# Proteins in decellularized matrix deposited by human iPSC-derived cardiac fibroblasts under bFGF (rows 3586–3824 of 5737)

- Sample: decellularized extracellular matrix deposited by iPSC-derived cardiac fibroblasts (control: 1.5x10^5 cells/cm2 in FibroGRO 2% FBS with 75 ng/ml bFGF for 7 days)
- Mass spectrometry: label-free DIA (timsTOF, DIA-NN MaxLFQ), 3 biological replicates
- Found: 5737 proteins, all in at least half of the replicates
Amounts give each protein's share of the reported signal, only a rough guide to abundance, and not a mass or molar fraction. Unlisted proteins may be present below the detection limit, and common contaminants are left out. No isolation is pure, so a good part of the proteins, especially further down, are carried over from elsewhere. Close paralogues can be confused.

gene	description	abundance (ppm)	annotated in
RIT1	GTP-binding protein Rit1	17	cell membrane
VPS41	Vacuolar protein sorting-associated protein 41 homolog	17	endosome membrane and late endosome membrane
ARSI	Arylsulfatase I	17	secreted and endoplasmic reticulum
OSBP	Oxysterol-binding protein 1	17	cytoplasm and cytosol
CPPED1	Serine/threonine-protein phosphatase CPPED1	17	cytoplasm
CIAPIN1	Anamorsin	17	cytoplasm and nucleus
STX18	Syntaxin-18	17	endoplasmic reticulum and Golgi
PUS1	Pseudouridylate synthase 1 homolog	17	mitochondrion and nucleus
RNF20	E3 ubiquitin-protein ligase BRE1A	17	nucleus
MAPK3	Mitogen-activated protein kinase 3	17	cytoplasm and nucleus
TPBG	Trophoblast glycoprotein	17	cell membrane
UCHL5	Ubiquitin carboxyl-terminal hydrolase isozyme L5	17	cytoplasm and nucleus
GTF2H4	General transcription factor IIH subunit 4	17	nucleus
UFSP2	Ufm1-specific protease 2	17	endoplasmic reticulum and cytoplasm
SARM1	NAD(+) hydrolase SARM1	17	cytoplasm and cell projection
GIT2	ARF GTPase-activating protein GIT2	17	
PI16	Peptidase inhibitor 16	17	secreted
WASL	Actin nucleation-promoting factor WASL	17	cytoplasm and cytoskeleton
MED10	Mediator of RNA polymerase II transcription subunit 10	17	nucleus
PRRC2B	Protein PRRC2B	17	
VPS33B	Vacuolar protein sorting-associated protein 33B	17	late endosome membrane and lysosome
MED23	Mediator of RNA polymerase II transcription subunit 23	17	nucleus
PRKCI	Protein kinase C iota type	17	cytoplasm and membrane
CANT1	Soluble calcium-activated nucleotidase 1	17	endoplasmic reticulum and Golgi
BUD13	BUD13 homolog	17	nucleus
PFAS	Phosphoribosylformylglycinamidine synthase	17	cytoplasm
TOM1	Target of Myb1 membrane trafficking protein	17	cytoplasm and endosome membrane
TBP	TATA-box-binding protein	17	nucleus
CTSC	Dipeptidyl peptidase 1	17	lysosome
TPD52L2	Tumor protein D54	17	
MED22	Mediator of RNA polymerase II transcription subunit 22	17	nucleus
ZMYND11	Zinc finger MYND domain-containing protein 11	17	nucleus and chromosome
PRAG1	Inactive tyrosine-protein kinase PRAG1	17	cytoplasm and cell junction
REEP3	Receptor expression-enhancing protein 3	17	endoplasmic reticulum
VCPIP1	Deubiquitinating protein VCPIP1	17	nucleus and cytoplasm
ITM2B	Integral membrane protein 2B	17	Golgi and cell membrane
AASDHPPT	L-aminoadipate-semialdehyde dehydrogenase-phosphopantetheinyl transferase	17	cytoplasm and cytosol
EHBP1L1	EH domain-binding protein 1-like protein 1	17	endosome
ZSCAN9	Zinc finger and SCAN domain-containing protein 9	17	nucleus
SLC38A10	Solute carrier family 38 member 10	17	membrane
INTS14	Integrator complex subunit 14	17	nucleus
EXT2	Exostosin-2	17	Golgi and endoplasmic reticulum
MRPS5	Small ribosomal subunit protein uS5m	17	mitochondrion
VPS53	Vacuolar protein sorting-associated protein 53 homolog	17	Golgi and endosome membrane
MMAB	Corrinoid adenosyltransferase MMAB	17	mitochondrion
RCE1	CAAX prenyl protease 2	17	endoplasmic reticulum
RBBP6	E3 ubiquitin-protein ligase RBBP6	17	nucleus and nucleolus
USP16	Ubiquitin carboxyl-terminal hydrolase 16	17	nucleus and cytoplasm
SPTBN2	Spectrin beta chain, non-erythrocytic 2	17	cytoplasm and cytoskeleton
GTF2H2/GTF2H2C	General transcription factor IIH subunit 2	17	nucleus
SLC25A17	Peroxisomal membrane protein PMP34	17	cytoplasm and peroxisome
MTOR	Serine/threonine-protein kinase mTOR	17	lysosome and endoplasmic reticulum
PSMF1	Proteasome inhibitor PI31 subunit	17	cytoplasm and endoplasmic reticulum
CPN2	Carboxypeptidase N subunit 2	17	secreted
TAOK2	Serine/threonine-protein kinase TAO2	17	cytoplasmic vesicle membrane and cytoplasm
PSME4	Proteasome activator complex subunit 4	17	cytoplasm and cytosol
CLCN7	H(+)/Cl(-) exchange transporter 7	17	lysosome
MSH3	DNA mismatch repair protein Msh3	17	
NDUFAF3	NADH dehydrogenase [ubiquinone] 1 alpha subcomplex assembly factor 3	17	nucleus and mitochondrion
HEATR3	HEAT repeat-containing protein 3	17	
CDK11B/CDK11A	Cyclin-dependent kinase 11B	17	cytoplasm and nucleus
DPF3	Zinc finger protein DPF3	16	nucleus
MAP3K20	Mitogen-activated protein kinase kinase kinase 20	16	cytoplasm and nucleus
ORC4	Origin recognition complex subunit 4	16	nucleus
TOMM5	Mitochondrial import receptor subunit TOM5 homolog	16	mitochondrion
OGFR	Opioid growth factor receptor	16	cytoplasm and nucleus
MAP4K5	Mitogen-activated protein kinase kinase kinase kinase 5	16	cytoplasm
PCBP4	Poly(rC)-binding protein 4	16	cytoplasm
ME1	NADP-dependent malic enzyme	16	cytoplasm
SCAF11	Protein SCAF11	16	nucleus
STC1	Stanniocalcin-1	16	secreted
SORCS2	VPS10 domain-containing receptor SorCS2	16	cell membrane and cell projection
PPP3R1	Calcineurin subunit B type 1	16	cytoplasm and cytosol
COMMD10	COMM domain-containing protein 10	16	cytoplasm and nucleus
MRPL28	Large ribosomal subunit protein bL28m	16	mitochondrion
GMPPB	Mannose-1-phosphate guanylyltransferase catalytic subunit beta	16	cytoplasm
LENG1	Leukocyte receptor cluster member 1	16	
CASP6	Caspase-6	16	cytoplasm and nucleus
GATD1	Glutamine amidotransferase-like class 1 domain-containing protein 1	16	secreted and early endosome
RETSAT	All-trans-retinol 13,14-reductase	16	endoplasmic reticulum
CAAP1	Caspase activity and apoptosis inhibitor 1	16	
GEMIN4	Gem-associated protein 4	16	cytoplasm and nucleus
GNE	Bifunctional UDP-N-acetylglucosamine 2-epimerase/N-acetylmannosamine kinase	16	cytoplasm and cytosol
SEMA3D	Semaphorin-3D	16	secreted
TRIM56	E3 ubiquitin-protein ligase TRIM56	16	cytoplasm
PPP2R5C	Serine/threonine-protein phosphatase 2A 56 kDa regulatory subunit gamma isoform	16	nucleus and chromosome
TOMM40L	Mitochondrial import receptor subunit TOM40B	16	mitochondrion
NCCRP1	F-box only protein 50	16	cytoplasm
BTD	Biotinidase	16	secreted and extracellular space
ZNF281	Zinc finger protein 281	16	nucleus
GABARAPL2	Gamma-aminobutyric acid receptor-associated protein-like 2	16	cytoplasmic vesicle and autophagosome
EPS15	Epidermal growth factor receptor substrate 15	16	cytoplasm and cell membrane
SULF2	Extracellular sulfatase Sulf-2	16	endoplasmic reticulum and Golgi
C1GALT1	Glycoprotein-N-acetylgalactosamine 3-beta-galactosyltransferase 1	16	membrane
SHMT1	Serine hydroxymethyltransferase, cytosolic	16	cytoplasm
ZFC3H1	Zinc finger C3H1 domain-containing protein	16	nucleus
RPIA	Ribose-5-phosphate isomerase	16	
LARP6	La-related protein 6	16	cytoplasm and nucleus
CPA4	Carboxypeptidase A4	16	secreted
SEC23B	Protein transport protein Sec23B	16	cytoplasmic vesicle and copii-coated vesicle membrane
ACOX3	Peroxisomal acyl-coenzyme A oxidase 3	16	peroxisome
PIGN	GPI ethanolamine phosphate transferase 1	16	endoplasmic reticulum
RRM2	Ribonucleoside-diphosphate reductase subunit M2	16	cytoplasm and nucleus
GSDME	Gasdermin-E	16	cell membrane and cytoplasm
EPS8L2	Epidermal growth factor receptor kinase substrate 8-like protein 2	16	cytoplasm and cell projection
UBLCP1	Ubiquitin-like domain-containing CTD phosphatase 1	16	nucleus
TBC1D4	TBC1 domain family member 4	16	cytoplasm
RUFY1	RUN and FYVE domain-containing protein 1	16	early endosome membrane
PDE8A	High affinity cAMP-specific and IBMX-insensitive 3',5'-cyclic phosphodiesterase 8A	16	
IKBKB	Inhibitor of nuclear factor kappa-B kinase subunit beta	16	cytoplasm and nucleus
CEP128	Centrosomal protein of 128 kDa	16	cytoplasm and cytoskeleton
CNOT3	CCR4-NOT transcription complex subunit 3	16	cytoplasm and nucleus
TIA1	Cytotoxic granule associated RNA binding protein TIA1	16	nucleus and cytoplasm
CUTC	Copper homeostasis protein cutC homolog	16	cytoplasm and nucleus
CC2D1B	Coiled-coil and C2 domain-containing protein 1B	16	nucleus
ALG12	Dol-P-Man:Man(7)GlcNAc(2)-PP-Dol alpha-1,6-mannosyltransferase	16	endoplasmic reticulum
SYNJ2BP	Synaptojanin-2-binding protein	16	mitochondrion
NFKB2	Nuclear factor NF-kappa-B p100 subunit	16	nucleus and cytoplasm
PHKB	Phosphorylase b kinase regulatory subunit beta	16	cell membrane
PPA1	Inorganic pyrophosphatase	16	cytoplasm
POLR1D	DNA-directed RNA polymerases I and III subunit RPAC2	16	nucleus and nucleolus
METTL26	Methyltransferase-like 26	16	
LAMB2	Laminin subunit beta-2	16	secreted and extracellular space
ITGA6	Integrin alpha-6	16	cell membrane
GPRC5A	Retinoic acid-induced protein 3	16	cell membrane and cytoplasmic vesicle membrane
BTAF1	TATA-binding protein-associated factor 172	16	nucleus
SCLT1	Sodium channel and clathrin linker 1	16	cytoplasm and cytoskeleton
CEP57	Centrosomal protein of 57 kDa	16	nucleus and cytoplasm
ZMYM4	Zinc finger MYM-type protein 4	16	
GMIP	GEM-interacting protein	16	
SAP30BP	SAP30-binding protein	16	nucleus
HECTD3	E3 ubiquitin-protein ligase HECTD3	16	cytoplasm and perinuclear region
ACOT8	Acyl-coenzyme A thioesterase 8	16	peroxisome
PPM1D	Protein phosphatase 1D	16	nucleus and cytoplasm
CDC42EP3	Cdc42 effector protein 3	16	endomembrane system and cytoplasm
MAEA	E3 ubiquitin-protein transferase MAEA	16	cytoplasm and nucleus
SLC20A1	Sodium-dependent phosphate transporter 1	16	cell membrane
DPYD	Dihydropyrimidine dehydrogenase [NADP(+)]	16	cytoplasm
RASSF8	Ras association domain-containing protein 8	16	
COMMD5	COMM domain-containing protein 5	16	cytoplasm and nucleus
MTPAP	Poly(A) RNA polymerase, mitochondrial	16	cytoplasm and mitochondrion
DUSP3	Dual specificity protein phosphatase 3	16	nucleus and cytoplasm
NCSTN	Nicastrin	16	membrane and cytoplasmic vesicle membrane
FADS1	Acyl-CoA (8-3)-desaturase	16	endoplasmic reticulum and mitochondrion
COPS7A	COP9 signalosome complex subunit 7a	16	cytoplasm and nucleus
CFH	Complement factor H	16	secreted
CBS	Cystathionine beta-synthase	16	cytoplasm and nucleus
KIRREL1	Kin of IRRE-like protein 1	16	cell membrane
CILP	Cartilage intermediate layer protein 1	15	secreted and extracellular space
CDK4	Cyclin-dependent kinase 4	15	cytoplasm and nucleus
PARP9	Protein mono-ADP-ribosyltransferase PARP9	15	cytoplasm and cytosol
LUC7L3	Luc7-like protein 3	15	nucleus
SDF2L1	Stromal cell-derived factor 2-like protein 1	15	endoplasmic reticulum
FAHD1	Oxaloacetate tautomerase FAHD1, mitochondrial	15	mitochondrion and cytoplasm
MED4	Mediator of RNA polymerase II transcription subunit 4	15	nucleus
GPSM1	G-protein-signaling modulator 1	15	cytoplasm and cytosol
KLC4	Kinesin light chain 4	15	cytoplasm and cytoskeleton
IKBKG	NF-kappa-B essential modulator	15	cytoplasm and nucleus
MINK1	Misshapen-like kinase 1	15	cytoplasm and postsynaptic density
ISYNA1	Inositol-3-phosphate synthase 1	15	cytoplasm
CTBP1	C-terminal-binding protein 1	15	cytoplasm and nucleus
ATM	Serine-protein kinase ATM	15	nucleus and cytoplasmic vesicle
PALS1	Protein PALS1	15	Golgi and cell membrane
ZEB2	Zinc finger E-box-binding homeobox 2	15	nucleus and chromosome
NFIC	Nuclear factor 1 C-type	15	nucleus
U2AF1	Splicing factor U2AF 35 kDa subunit	15	nucleus
CPD	Carboxypeptidase D	15	cell membrane
NCS1	Neuronal calcium sensor 1	15	Golgi and postsynaptic density
CRMP1	Dihydropyrimidinase-related protein 1	15	cytoplasm and cytoskeleton
TIMM21	Mitochondrial import inner membrane translocase subunit Tim21	15	mitochondrion
UBQLN4	Ubiquilin-4	15	nucleus and cytoplasm
PRKAB1	5'-AMP-activated protein kinase subunit beta-1	15	
AHR	Aryl hydrocarbon receptor	15	cytoplasm and nucleus
LCMT1	Leucine carboxyl methyltransferase 1	15	
PLCD1	1-phosphatidylinositol 4,5-bisphosphate phosphodiesterase delta-1	15	
RPS6KA4	Ribosomal protein S6 kinase alpha-4	15	nucleus
RAB11FIP5	Rab11 family-interacting protein 5	15	cytoplasm and recycling endosome membrane
PCNP	PEST proteolytic signal-containing nuclear protein	15	nucleus
LIX1L	LIX1-like protein	15	
PRR14	Proline-rich protein 14	15	chromosome and nucleus
PIKFYVE	1-phosphatidylinositol 3-phosphate 5-kinase	15	endosome membrane and early endosome membrane
LATS1	Serine/threonine-protein kinase LATS1	15	cytoplasm and cytoskeleton
PTDSS2	Phosphatidylserine synthase 2	15	endoplasmic reticulum
KCTD21	BTB/POZ domain-containing protein KCTD21	15	
KIN	DNA/RNA-binding protein KIN17	15	nucleus and cytoplasm
NFRKB	Nuclear factor related to kappa-B-binding protein	15	nucleus
ITM2C	Integral membrane protein 2C	15	lysosome and cell membrane
SMAD4	Mothers against decapentaplegic homolog 4	15	cytoplasm and nucleus
PIP5K1A	Phosphatidylinositol 4-phosphate 5-kinase type-1 alpha	15	cell membrane and cytoplasm
RPS6KB2	Ribosomal protein S6 kinase beta-2	15	cytoplasm and nucleus
LSAMP	Limbic system-associated membrane protein	15	cell membrane
CCDC6	Coiled-coil domain-containing protein 6	15	cytoplasm and cytoskeleton
RAB33B	Ras-related protein Rab-33B	15	Golgi and preautophagosomal structure membrane
POP4	Ribonuclease P protein subunit p29	15	nucleus and nucleolus
PLPBP	Pyridoxal phosphate homeostasis protein	15	
PCCA	Propionyl-CoA carboxylase alpha chain, mitochondrial	15	mitochondrion
TM7SF2	Delta(14)-sterol reductase TM7SF2	15	microsome membrane and endoplasmic reticulum
CIAO2B	Cytosolic iron-sulfur assembly component 2B	15	nucleus and cytoplasm
WNK1	Serine/threonine-protein kinase WNK1	15	cytoplasm and nucleus
BRD1	Bromodomain-containing protein 1	15	nucleus and chromosome
DRG2	Developmentally-regulated GTP-binding protein 2	15	nucleus and cytoplasm
SDC2	Syndecan-2	15	membrane
STAT6	Signal transducer and activator of transcription 6	15	cytoplasm and nucleus
SPG7	Mitochondrial inner membrane m-AAA protease component paraplegin	15	mitochondrion
HOXB6	Homeobox protein Hox-B6	15	nucleus
TGFBR3	Transforming growth factor beta receptor type 3	15	cell membrane and secreted
ALG1	Chitobiosyldiphosphodolichol beta-mannosyltransferase	15	endoplasmic reticulum
CCDC134	Coiled-coil domain-containing protein 134	15	endoplasmic reticulum and secreted
FN3KRP	Ketosamine-3-kinase	15	
LPCAT2	Lysophosphatidylcholine acyltransferase 2	15	endoplasmic reticulum and Golgi
ARFGAP1	ADP-ribosylation factor GTPase-activating protein 1	15	cytoplasm and Golgi
SYMPK	Symplekin	15	cytoplasm and cytoskeleton
SLC12A9	Solute carrier family 12 member 9	15	cell membrane and lysosome
RNFT1	E3 ubiquitin-protein ligase RNFT1	15	endoplasmic reticulum
APOBEC3B	DNA dC->dU-editing enzyme APOBEC-3B	15	nucleus
KIF3B	Kinesin-like protein KIF3B	15	cytoplasm and cytoskeleton
ZNF644	Zinc finger protein 644	15	nucleus
CHAF1B	Chromatin assembly factor 1 subunit B	15	nucleus and cytoplasm
PPP5C	Serine/threonine-protein phosphatase 5	15	nucleus and cytoplasm
TSPAN6	Tetraspanin-6	15	membrane
MRM3	rRNA methyltransferase 3, mitochondrial	15	mitochondrion
TRADD	Tumor necrosis factor receptor type 1-associated DEATH domain protein	15	nucleus and cytoplasm
NLRX1	NLR family member X1	15	mitochondrion
CBL	E3 ubiquitin-protein ligase CBL	15	cytoplasm and cell membrane
NEMP1	Nuclear envelope integral membrane protein 1	15	nucleus
FAM91A1	Protein FAM91A1	15	Golgi and cytoplasmic vesicle
SEL1L	Protein sel-1 homolog 1	15	endoplasmic reticulum
FMR1	Fragile X messenger ribonucleoprotein 1	15	cytoplasm and cytoplasmic ribonucleoprotein granule
UEVLD	Ubiquitin-conjugating enzyme E2 variant 3	15	
CTIF	CBP80/20-dependent translation initiation factor	15	cytoplasm and perinuclear region
STAM2	Signal transducing adapter molecule 2	15	cytoplasm and early endosome membrane
NOTCH3	Neurogenic locus notch homolog protein 3	15	cell membrane and nucleus
UBE2K	Ubiquitin-conjugating enzyme E2 K	15	cytoplasm
SMNDC1	Survival of motor neuron-related-splicing factor 30	15	nucleus and cajal body
SMURF2	E3 ubiquitin-protein ligase SMURF2	15	nucleus and cytoplasm
FAT4	Protocadherin Fat 4	15	membrane
DOCK4	Dedicator of cytokinesis protein 4	15	cell membrane and cell projection
ARAF	Serine/threonine-protein kinase A-Raf	15	
HAUS5	HAUS augmin-like complex subunit 5	15	cytoplasm and cytoskeleton